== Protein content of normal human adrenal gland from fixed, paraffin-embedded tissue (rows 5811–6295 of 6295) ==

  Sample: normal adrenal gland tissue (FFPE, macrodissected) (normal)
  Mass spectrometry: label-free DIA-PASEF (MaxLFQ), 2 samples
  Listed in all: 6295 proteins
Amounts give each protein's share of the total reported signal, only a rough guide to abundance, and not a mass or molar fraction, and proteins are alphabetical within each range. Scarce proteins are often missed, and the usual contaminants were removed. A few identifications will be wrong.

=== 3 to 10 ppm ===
symbol	protein
AACS	Acetoacetyl-CoA synthetase
ABCC10	ATP-binding cassette sub-family C member 10
ABCG1	ATP-binding cassette sub-family G member 1
ABHD2	Monoacylglycerol lipase ABHD2
ACOT11	Acyl-coenzyme A thioesterase 11
ACSL5	Long-chain-fatty-acid--CoA ligase 5
ADIRF	Adipogenesis regulatory factor
AFF4	AF4/FMR2 family member 4
AFG1L	AFG1-like ATPase
AHDC1	Transcription factor Gibbin
AHNAK2	Protein AHNAK2
AKAP1	A-kinase anchor protein 1, mitochondrial
AKAP17A	A-kinase anchor protein 17A
ALDOB	Fructose-bisphosphate aldolase B
AMPH	Amphiphysin
ANKRD17	Ankyrin repeat domain-containing protein 17
ANO4	Anoctamin-4
AP5S1	AP-5 complex subunit sigma-1
APOA5	Apolipoprotein A-V
APOL3	Apolipoprotein L3
AQP11	Aquaporin-11
ARFGEF3	Brefeldin A-inhibited guanine nucleotide-exchange protein 3
ARFRP1	ADP-ribosylation factor-related protein 1
ARG2	Arginase-2, mitochondrial
ARHGEF2	Rho guanine nucleotide exchange factor 2
ARID2	AT-rich interactive domain-containing protein 2
ARVCF	Splicing regulator ARVCF
ASRGL1	Isoaspartyl peptidase/L-asparaginase
ATF1	Cyclic AMP-dependent transcription factor ATF-1
ATG9A	Autophagy-related protein 9A
ATP13A2	Polyamine-transporting ATPase 13A2
ATP5PF	ATP synthase peripheral stalk subunit F6, mitochondrial
B3GALT6	Beta-1,3-galactosyltransferase 6
B4GALT1	Beta-1,4-galactosyltransferase 1
BAZ2A	Bromodomain adjacent to zinc finger domain protein 2A
BCAR1	Breast cancer anti-estrogen resistance protein 1
BCAT1	Branched-chain-amino-acid aminotransferase, cytosolic
BCCIP	BRCA2 and CDKN1A-interacting protein
BLTP3B	Bridge-like lipid transfer protein family member 3B
BMS1	Ribosome biogenesis protein BMS1 homolog
BOLA1	BolA-like protein 1
BOLA3	BolA-like protein 3
BPI	Bactericidal permeability-increasing protein
BST1	ADP-ribosyl cyclase/cyclic ADP-ribose hydrolase 2
BTAF1	TATA-binding protein-associated factor 172
C1orf50	Uncharacterized protein C1orf50
C6orf47	Uncharacterized protein C6orf47
CA11	Carbonic anhydrase-related protein 11
CA4	Carbonic anhydrase 4
CAMSAP3	Calmodulin-regulated spectrin-associated protein 3
CAPN7	Calpain-7
CAPS	Calcyphosin
CASP7	Caspase-7
CBLL1	E3 ubiquitin-protein ligase Hakai
CBX4	E3 SUMO-protein ligase CBX4
CBX7	Chromobox protein homolog 7
CCDC177	Coiled-coil domain-containing protein 177
CCNT1	Cyclin-T1
CD163L1	Scavenger receptor cysteine-rich type 1 protein M160
CD209	CD209 antigen
CD248	Endosialin
CDA	Cytidine deaminase
CDAN1	Codanin-1
CDC42BPG	Serine/threonine-protein kinase MRCK gamma
CDKN1C	Cyclin-dependent kinase inhibitor 1C
CELF2	CUGBP Elav-like family member 2
CEP131	Centrosomal protein of 131 kDa
CEP41	Centrosomal protein of 41 kDa
CERS4	Ceramide synthase 4
CHCHD1	Small ribosomal subunit protein mS37
CHD8	Chromodomain-helicase-DNA-binding protein 8
CHMP4C	Charged multivesicular body protein 4c
CIAO2B	Cytosolic iron-sulfur assembly component 2B
CIC	Protein capicua homolog
CLGN	Calmegin
CMPK2	UMP-CMP kinase 2, mitochondrial
CNOT10	CCR4-NOT transcription complex subunit 10
CNOT6	CCR4-NOT transcription complex subunit 6
COL4A4	Collagen alpha-4(IV) chain
COPZ1	Coatomer subunit zeta-1
CPB1	Carboxypeptidase B
CPNE8	Copine-8
CPTP	Ceramide-1-phosphate transfer protein
CRABP2	Cellular retinoic acid-binding protein 2
CRTC1	CREB-regulated transcription coactivator 1
CSTF2	Cleavage stimulation factor subunit 2
CTSL	Procathepsin L
CTTNBP2NL	CTTNBP2 N-terminal-like protein
CTU2	Cytoplasmic tRNA 2-thiolation protein 2
CUEDC2	CUE domain-containing protein 2
CXorf38	Uncharacterized protein CXorf38
CXXC1	CXXC-type zinc finger protein 1
CYP2D7/CYP2D6	Cytochrome P450 2D7
CYP2S1	Cytochrome P450 2S1
CYP3A4	Cytochrome P450 3A4
CYP8B1	7-alpha-hydroxycholest-4-en-3-one 12-alpha-hydroxylase
DACH1	Dachshund homolog 1
DCTPP1	dCTP pyrophosphatase 1
DDO	D-aspartate oxidase
DEF6	Differentially expressed in FDCP 6 homolog
DENND4A	C-myc promoter-binding protein
DERPC	Decreased expression in renal and prostate cancer protein
DGKA	Diacylglycerol kinase alpha
DNAJB9	DnaJ homolog subfamily B member 9
DNAJC17	DnaJ homolog subfamily C member 17
DNAJC21	DnaJ homolog subfamily C member 21
DNASE1L1	Deoxyribonuclease-1-like 1
DNLZ	DNL-type zinc finger protein
DNTTIP1	Deoxynucleotidyltransferase terminal-interacting protein 1
DOP1B	Protein DOP1B
DPH2	2-(3-amino-3-carboxypropyl)histidine synthase subunit 2
DRAP1	Dr1-associated corepressor
DSTYK	Dual serine/threonine and tyrosine protein kinase
DUSP12	Dual specificity protein phosphatase 12
DYNC2I2	Cytoplasmic dynein 2 intermediate chain 2
EEPD1	Endonuclease/exonuclease/phosphatase family domain-containing protein 1
EGR1	Early growth response protein 1
EHMT2	Histone-lysine N-methyltransferase EHMT2
EIF1B/EIF1	Eukaryotic translation initiation factor 1b
EIF4E3	Eukaryotic translation initiation factor 4E type 3
ELF1	ETS-related transcription factor Elf-1
EML6	Echinoderm microtubule-associated protein-like 6
ENPP3	Ectonucleotide pyrophosphatase/phosphodiesterase family member 3
ENPP6	Glycerophosphocholine cholinephosphodiesterase ENPP6
ERCC5	DNA excision repair protein ERCC-5
EXOSC3	Exosome complex component RRP40
EXOSC8	Exosome complex component RRP43
EXTL3	Exostosin-like 3
F11	Coagulation factor XI
F13B	Coagulation factor XIII B chain
FAM169A	Soluble lamin-associated protein of 75 kDa
FAM210A	Protein FAM210A
FAS	Tumor necrosis factor receptor superfamily member 6
FASTK	Fas-activated serine/threonine kinase
FCHSD1	F-BAR and double SH3 domains protein 1
FERRY3	Ferry endosomal RAB5 effector complex subunit 3
FGD2	FYVE, RhoGEF and PH domain-containing protein 2
FGFR1OP2	FGFR1 oncogene partner 2
FGFRL1	Fibroblast growth factor receptor-like 1
FHOD3	FH1/FH2 domain-containing protein 3
FMNL1	Formin-like protein 1
FOLR2	Folate receptor beta
FOXK2	Forkhead box protein K2
FOXO4	Forkhead box protein O4
FSD1	Fibronectin type III and SPRY domain-containing protein 1
GAL3ST4	Galactose-3-O-sulfotransferase 4
GDAP1L1	Ganglioside-induced differentiation-associated protein 1-like 1
GID8	Glucose-induced degradation protein 8 homolog
GOLGA6L4/GOLGA6L9/GOLGA6L10/…	Golgin subfamily A member 6-like protein 4
GORASP1	Golgi reassembly-stacking protein 1
GPS2	G protein pathway suppressor 2
GSPT2	Eukaryotic peptide chain release factor GTP-binding subunit ERF3B
GTF2B	Transcription initiation factor IIB
GTF3C4	General transcription factor 3C polypeptide 4
GUF1	Translation factor GUF1, mitochondrial
GXYLT1	Glucoside xylosyltransferase 1
HDAC3	Histone deacetylase 3
HDAC4	Histone deacetylase 4
HGFAC	Hepatocyte growth factor activator serine protease
HLA-DQA1	HLA class II histocompatibility antigen, DQ alpha 1 chain
HLA-F	HLA class I histocompatibility antigen, alpha chain F
HMGN3	High mobility group nucleosome-binding domain-containing protein 3
HOGA1	4-hydroxy-2-oxoglutarate aldolase, mitochondrial
HPD	4-hydroxyphenylpyruvate dioxygenase
HPF1	Histone PARylation factor 1
HPS3	BLOC-2 complex member HPS3
HPSE	Heparanase
HSPB7	Heat shock protein beta-7
HYCC1	Hyccin
ICAM1	Intercellular adhesion molecule 1
IGKV1-8	Immunoglobulin kappa variable 1-8
INAFM1	Putative transmembrane protein INAFM1
INO80	Chromatin-remodeling ATPase INO80
INPP4B	Inositol polyphosphate 4-phosphatase type II
INTS4	Integrator complex subunit 4
INTS8	Integrator complex subunit 8
IRF3	Interferon regulatory factor 3
IRF5	Interferon regulatory factor 5
IRF6	Interferon regulatory factor 6
ITM2B	Integral membrane protein 2B
JUNB	Transcription factor JunB
KAZN	Kazrin
KLHDC2	Kelch domain-containing protein 2
KRIT1	Krev interaction trapped protein 1
LAMA3	Laminin subunit alpha-3
LDLRAP1	Low density lipoprotein receptor adapter protein 1
LENG1	Leukocyte receptor cluster member 1
LGALS7	Galectin-7
LLPH	Protein LLP homolog
LPA	Apolipoprotein(a)
LSM14B	Protein LSM14 homolog B
LTV1	Protein LTV1 homolog
LUC7L	Putative RNA-binding protein Luc7-like 1
LY75	Lymphocyte antigen 75
LYRM2	LYR motif-containing protein 2
LYVE1	Lymphatic vessel endothelial hyaluronic acid receptor 1
LZTS3	Leucine zipper putative tumor suppressor 3
MAMDC2	MAM domain-containing protein 2
MAN1C1	Mannosyl-oligosaccharide 1,2-alpha-mannosidase IC
MAN2A2	Alpha-mannosidase 2x
MAP2K5	Dual specificity mitogen-activated protein kinase kinase 5
MAP3K10	Mitogen-activated protein kinase kinase kinase 10
MAU2	MAU2 chromatid cohesion factor homolog
MAX	Protein max
MBLAC1	Metallo-beta-lactamase domain-containing protein 1
MCL1	Induced myeloid leukemia cell differentiation protein Mcl-1
MCM2	DNA replication licensing factor MCM2
MCOLN3	Mucolipin-3
MCRIP1	Mapk-regulated corepressor-interacting protein 1
MED16	Mediator of RNA polymerase II transcription subunit 16
MED22	Mediator of RNA polymerase II transcription subunit 22
MED24	Mediator of RNA polymerase II transcription subunit 24
MERTK	Tyrosine-protein kinase Mer
METTL14	N(6)-adenosine-methyltransferase non-catalytic subunit METTL14
MFSD6	Major facilitator superfamily domain-containing protein 6
MICALL1	MICAL-like protein 1
MID1IP1	Mid1-interacting protein 1
MIEF1	Mitochondrial ribosome and complex I assembly factor AltMIEF1
MIF4GD	MIF4G domain-containing protein
MINAR1	Major intrinsically disordered Notch2-binding receptor 1
MINDY3	Ubiquitin carboxyl-terminal hydrolase MINDY-3
MLKL	Mixed lineage kinase domain-like protein
MRM2	rRNA methyltransferase 2, mitochondrial
MRPL33	Large ribosomal subunit protein bL33m
MRPS18C	Small ribosomal subunit protein bS18m
MTCL2	Microtubule cross-linking factor 2
MTMR3	Phosphatidylinositol-3,5-bisphosphate 3-phosphatase MTMR3
MTO1	5-taurinomethyluridine-[tRNA] synthase subunit MTO1, mitochondrial
NAA16	N-alpha-acetyltransferase 16, NatA auxiliary subunit
NADK	NAD kinase
NAIP	Baculoviral IAP repeat-containing protein 1
NAV2	Neuron navigator 2
NCBP2	Nuclear cap-binding protein subunit 2
NEDD1	Protein NEDD1
NEIL2	Endonuclease 8-like 2
NFYC	Nuclear transcription factor Y subunit gamma
NGFR	Tumor necrosis factor receptor superfamily member 16
NKTR	NK-tumor recognition protein
NLN	Neurolysin, mitochondrial
NMI	N-myc-interactor
NOMO2	BOS complex subunit NOMO2
NOSIP	Nitric oxide synthase-interacting protein
NPL	N-acetylneuraminate lyase
NPR3	Atrial natriuretic peptide receptor 3
NRDE2	Nuclear exosome regulator NRDE2
NRK	Nik-related protein kinase
NSUN6	tRNA (cytosine(72)-C(5))-methyltransferase NSUN6
NUDT14	Uridine diphosphate glucose pyrophosphatase NUDT14
NUDT6	Nucleoside diphosphate-linked moiety X motif 6
NUFIP2	FMR1-interacting protein NUFIP2
OGA	Protein O-GlcNAcase
OGFRL1	Opioid growth factor receptor-like protein 1
OSBPL6	Oxysterol-binding protein-related protein 6
OSGEPL1	tRNA N6-adenosine threonylcarbamoyltransferase, mitochondrial
OXLD1	Oxidoreductase-like domain-containing protein 1
PABIR1	PPP2R1A-PPP2R2A-interacting phosphatase regulator 1
PAK1IP1	p21-activated protein kinase-interacting protein 1
PAPLN	Papilin
PARP12	Protein mono-ADP-ribosyltransferase PARP12
PARP9	Protein mono-ADP-ribosyltransferase PARP9
PDRG1	p53 and DNA damage-regulated protein 1
PFDN4	Prefoldin subunit 4
PGM2L1	Glucose 1,6-bisphosphate synthase
PHF10	PHD finger protein 10
PIBF1	Progesterone-induced-blocking factor 1
PIGQ	Phosphatidylinositol N-acetylglucosaminyltransferase subunit Q
PIK3CG	Phosphatidylinositol 4,5-bisphosphate 3-kinase catalytic subunit gamma isoform
PIK3IP1	Phosphoinositide-3-kinase-interacting protein 1
PITPNM3	Membrane-associated phosphatidylinositol transfer protein 3
PKP1	Plakophilin-1
PLCB1	1-phosphatidylinositol 4,5-bisphosphate phosphodiesterase beta-1
PLCL2	Inactive phospholipase C-like protein 2
PLEKHA2	Pleckstrin homology domain-containing family A member 2
PLEKHF2	Pleckstrin homology domain-containing family F member 2
PLEKHG5	Pleckstrin homology domain-containing family G member 5
PLEKHJ1	Pleckstrin homology domain-containing family J member 1
PLP2	Proteolipid protein 2
POLD2	DNA polymerase delta subunit 2
POLR1D	DNA-directed RNA polymerases I and III subunit RPAC2
POLR2J	DNA-directed RNA polymerase II subunit RPB11-a
POLR2M	DNA-directed RNA polymerase II subunit GRINL1A
POTEF	POTE ankyrin domain family member F
POU2F1	POU domain, class 2, transcription factor 1
PPIC	Peptidyl-prolyl cis-trans isomerase C
PPP2R1B	Serine/threonine-protein phosphatase 2A 65 kDa regulatory subunit A beta isoform
PPP2R5A	Serine/threonine-protein phosphatase 2A 56 kDa regulatory subunit alpha isoform
PRKD2	Serine/threonine-protein kinase D2
PRSS23	Serine protease 23
PRTFDC1	Phosphoribosyltransferase domain-containing protein 1
PRTN3	Myeloblastin
PSD4	PH and SEC7 domain-containing protein 4
PSEN1	Presenilin-1
PTMA	Prothymosin alpha
PTPRF	Receptor-type tyrosine-protein phosphatase F
PXK	PX domain-containing protein kinase-like protein
RAB20	Ras-related protein Rab-20
RAB30	Ras-related protein Rab-30
RAB37	Ras-related protein Rab-37
RAB43	Ras-related protein Rab-43
RAB9B	Ras-related protein Rab-9B
RAC2	Ras-related C3 botulinum toxin substrate 2
RAD9A	Cell cycle checkpoint control protein RAD9A
RAF1	RAF proto-oncogene serine/threonine-protein kinase
RALGPS2	Ras-specific guanine nucleotide-releasing factor RalGPS2
RASA3	Ras GTPase-activating protein 3
RB1CC1	RB1-inducible coiled-coil protein 1
RBM15B	Putative RNA-binding protein 15B
RBM22	Pre-mRNA-splicing factor RBM22
RBM5	RNA-binding protein 5
RBMS1	RNA-binding motif, single-stranded-interacting protein 1
RBMS3	RNA-binding motif, single-stranded-interacting protein 3
RCL1	RNA 3'-terminal phosphate cyclase-like protein
RECK	Reversion-inducing cysteine-rich protein with Kazal motifs
RERG	Ras-related and estrogen-regulated growth inhibitor
RFX5	DNA-binding protein RFX5
RIN3	Ras and Rab interactor 3
RIOX1	Ribosomal oxygenase 1
RNASEH2B	Ribonuclease H2 subunit B
RPE	Ribulose-phosphate 3-epimerase
RPUSD2	Pseudouridylate synthase RPUSD2
RRAGB	Ras-related GTP-binding protein B
RRP15	RRP15-like protein
RSBN1	Lysine-specific demethylase 9
RTL8C	Retrotransposon Gag-like protein 8C
RUNDC3A	RUN domain-containing protein 3A
RUNDC3B	RUN domain-containing protein 3B
RWDD1	RWD domain-containing protein 1
SAA1	Serum amyloid A-1 protein
SAMD4B	Protein Smaug homolog 2
SBSPON	Somatomedin-B and thrombospondin type-1 domain-containing protein
SCAF1	Splicing factor, arginine/serine-rich 19
SCAF11	Protein SCAF11
SDC4	Syndecan-4
SDE2	Splicing regulator SDE2
SELENOM	Selenoprotein M
SERPINA6	Corticosteroid-binding globulin
SFXN2	Sideroflexin-2
SGCE	Epsilon-sarcoglycan
SIRPB1	Signal-regulatory protein beta-1
SLC37A4	Glucose-6-phosphate exchanger SLC37A4
SLC38A10	Solute carrier family 38 member 10
SLC4A7	Sodium bicarbonate cotransporter 3
SLX9	Ribosome biogenesis protein SLX9 homolog
SMARCD1	SWI/SNF-related matrix-associated actin-dependent regulator of chromatin subfamily D member 1
SMC6	Structural maintenance of chromosomes protein 6
SMG9	Nonsense-mediated mRNA decay factor SMG9
SMPD2	Sphingomyelin phosphodiesterase 2
SNRNP27	U4/U6.U5 small nuclear ribonucleoprotein 27 kDa protein
SNRPC	U1 small nuclear ribonucleoprotein C
SNX29	Sorting nexin-29
SP110	Sp110 nuclear body protein
SPAG7	Sperm-associated antigen 7
SPATA31H1	Spermatogenesis-associated protein 31H1
SPON1	Spondin-1
STAMBPL1	AMSH-like protease
STON1	Stonin-1
STX1A	Syntaxin-1A
SUGP1	SURP and G-patch domain-containing protein 1
SULT1A3/SULT1A4	Sulfotransferase 1A3
SYT5	Synaptotagmin-5
TAF4	Transcription initiation factor TFIID subunit 4
TAF7	Transcription initiation factor TFIID subunit 7
TBC1D24	TBC1 domain family member 24
TBCC	Tubulin-specific chaperone C
TBP	TATA-box-binding protein
TBPL1	TATA box-binding protein-like 1
TCEA3	Transcription elongation factor A protein 3
TCN2	Transcobalamin-2
TCP11L1	T-complex protein 11-like protein 1
TEAD1	Transcriptional enhancer factor TEF-1
TECPR2	Tectonin beta-propeller repeat-containing protein 2
THAP11	THAP domain-containing protein 11
TIMM8B	Mitochondrial import inner membrane translocase subunit Tim8 B
TMCC1	Transmembrane and coiled-coil domains protein 1
TMCO4	Transmembrane and coiled-coil domain-containing protein 4
TMEM179B	Transmembrane protein 179B
TMEM200A	Transmembrane protein 200A
TMEM230	Transmembrane protein 230
TMOD2	Tropomodulin-2
TNFSF13	Tumor necrosis factor ligand superfamily member 13
TNPO2	Transportin-2
TNRC6B	Trinucleotide repeat-containing gene 6B protein
TOR4A	Torsin-4A
TPBG	Trophoblast glycoprotein
TRAPPC2L	Trafficking protein particle complex subunit 2-like protein
TRIM24	Transcription intermediary factor 1-alpha
TRIM3	Tripartite motif-containing protein 3
TRIM5	Tripartite motif-containing protein 5
TRMT5	tRNA (guanine(37)-N(1))-methyltransferase
TRPT1	tRNA 2'-phosphotransferase 1
TRUB2	Pseudouridylate synthase TRUB2, mitochondrial
TSPYL4	Testis-specific Y-encoded-like protein 4
TTC5	Tetratricopeptide repeat protein 5
TTPAL	Alpha-tocopherol transfer protein-like
TUBB2B	Tubulin beta-2B chain
TXNL4A	Thioredoxin-like protein 4A
TYK2	Non-receptor tyrosine-protein kinase TYK2
TYSND1	Peroxisomal leader peptide-processing protease
UBE2Q1	Ubiquitin-conjugating enzyme E2 Q1
UBE2Z	Ubiquitin-conjugating enzyme E2 Z
UNK	RING finger protein unkempt homolog
USP16	Ubiquitin carboxyl-terminal hydrolase 16
USP22	Ubiquitin carboxyl-terminal hydrolase 22
USP6NL	USP6 N-terminal-like protein
VAMP4	Vesicle-associated membrane protein 4
VRK3	Serine/threonine-protein kinase VRK3
WASHC3	WASH complex subunit 3
WDR12	Ribosome biogenesis protein WDR12
WIPF3	WAS/WASL-interacting protein family member 3
WRN	Bifunctional 3'-5' exonuclease/ATP-dependent helicase WRN
WWTR1	WW domain-containing transcription regulator protein 1
XIAP	E3 ubiquitin-protein ligase XIAP
XYLB	Xylulose kinase
ZC3HC1	Zinc finger C3HC-type protein 1
ZCCHC3	Zinc finger CCHC domain-containing protein 3
ZDHHC8	Palmitoyltransferase ZDHHC8
ZFX	Zinc finger X-chromosomal protein
ZFYVE26	Zinc finger FYVE domain-containing protein 26
ZKSCAN8	Zinc finger protein with KRAB and SCAN domains 8
ZNF143	Zinc finger protein 143
ZNF330	Zinc finger protein 330
ZNF331	Zinc finger protein 331
ZNF346	Zinc finger protein 346
ZNF362	Zinc finger protein 362
ZNF397	Zinc finger protein 397
ZNF417/ZNF587	Zinc finger protein 417
ZNF428	Zinc finger protein 428
ZNF503	Zinc finger protein 503
ZNF512B	Zinc finger protein 512B
ZNF655	Zinc finger protein 655
ZNF768	Zinc finger protein 768
ZNF883	Zinc finger protein 883
ZNFX1	NFX1-type zinc finger-containing protein 1

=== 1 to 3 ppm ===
gene	description
ACTR5	Actin-related protein 5
AHCYL2	Adenosylhomocysteinase 3
ARAP3	Arf-GAP with Rho-GAP domain, ANK repeat and PH domain-containing protein 3
ARIH2	E3 ubiquitin-protein ligase ARIH2
AXL	Tyrosine-protein kinase receptor UFO
C18orf32	UPF0729 protein C18orf32
CCR1	C-C chemokine receptor type 1
CD93	Complement component C1q receptor
CEACAM1	Cell adhesion molecule CEACAM1
CENPA	Histone H3-like centromeric protein A
CENPC	Centromere protein C
EFEMP2	EGF-containing fibulin-like extracellular matrix protein 2
FRMD6	FERM domain-containing protein 6
GFER	FAD-linked sulfhydryl oxidase ALR
GGA3	ADP-ribosylation factor-binding protein GGA3
GPBP1	Vasculin
GPC4	Glypican-4
HOXC6	Homeobox protein Hox-C6
KCMF1	E3 ubiquitin-protein ligase KCMF1
KRI1	Protein KRI1 homolog
LILRB2	Leukocyte immunoglobulin-like receptor subfamily B member 2
MAP4K4	Mitogen-activated protein kinase kinase kinase kinase 4
NACC1	Nucleus accumbens-associated protein 1
NASP	Nuclear autoantigenic sperm protein
NFIX	Nuclear factor 1 X-type
NIFK	MKI67 FHA domain-interacting nucleolar phosphoprotein
ORC3	Origin recognition complex subunit 3
OSTM1	Osteopetrosis-associated transmembrane protein 1
PCP4	Calmodulin regulator protein PCP4
PDF	Peptide deformylase, mitochondrial
PRPF18	Pre-mRNA-splicing factor 18
RABEPK	Rab9 effector protein with kelch motifs
RBM7	RNA-binding protein 7
RNASE4	Ribonuclease 4
RNF11	RING finger protein 11
RREB1	Ras-responsive element-binding protein 1
SETD1A	Histone-lysine N-methyltransferase SETD1A
SHROOM2	Protein Shroom2
SLC16A3	Monocarboxylate transporter 4
SP2	Transcription factor Sp2
SPATS2	Spermatogenesis-associated serine-rich protein 2
TAF9	Transcription initiation factor TFIID subunit 9
UBE2G2	Ubiquitin-conjugating enzyme E2 G2
USP35	Ubiquitin carboxyl-terminal hydrolase 35
WDR35	WD repeat-containing protein 35
ZNRD2	Protein ZNRD2
ZRANB2	Zinc finger Ran-binding domain-containing protein 2

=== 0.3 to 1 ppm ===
symbol	description
FHL5	Four and a half LIM domains protein 5
POGK	Pogo transposable element with KRAB domain
PTPN18	Tyrosine-protein phosphatase non-receptor type 18
TUT1	Speckle targeted PIP5K1A-regulated poly(A) polymerase
ZMYM3	Zinc finger MYM-type protein 3